LOC100058329 Glutathione S-transferase in Equus caballus

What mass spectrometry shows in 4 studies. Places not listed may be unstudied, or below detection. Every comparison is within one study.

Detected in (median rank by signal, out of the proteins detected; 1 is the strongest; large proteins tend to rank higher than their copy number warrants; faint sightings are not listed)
common digital extensor tendon	#140 of 3800 (1 study)
right atrium	#140 of 3000 (1 study)
deep digital flexor tendon	#170 of 3900 (1 study)
superficial digital flexor tendon	#180 of 4600 (1 study)
left ventricle	#150 of 2700 (1 study)
left atrium	#200 of 2800 (2 studies, 140 to 260)
articular cartilage	#260 of 3000 (1 study)